SHexCer 18:1;O2/22:1

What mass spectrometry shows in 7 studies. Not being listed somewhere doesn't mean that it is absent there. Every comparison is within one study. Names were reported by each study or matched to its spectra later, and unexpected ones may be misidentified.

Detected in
* brain (Mus musculus) | 2 studies
* basal ganglia (Mus musculus) | 2 studies
* cerebellum (Mus musculus) | 2 studies
* hippocampus (Mus musculus) | 2 studies
* hypothalamus (Mus musculus) | 2 studies
* medulla (Mus musculus) | 2 studies
* midbrain (Mus musculus) | 2 studies
* pons (Mus musculus) | 2 studies
* thalamus (Mus musculus) | 2 studies
* superior frontal grey matter (Homo sapiens) | 1 study
* superior frontal white matter (Homo sapiens) | 1 study
* superior parietal grey matter (Homo sapiens) | 1 study
* superior parietal white matter (Homo sapiens) | 1 study
* hippocampus (Homo sapiens) | 1 study
* cerebral cortex (Mus musculus) | 1 study
* olfactory bulb (Mus musculus) | 1 study
* cerebrum (Mus musculus) | 1 study

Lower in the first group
* FTD with GRN mutation vs controls, in postmortem superior frontal white matter of human brain: 1.9-fold (n=6)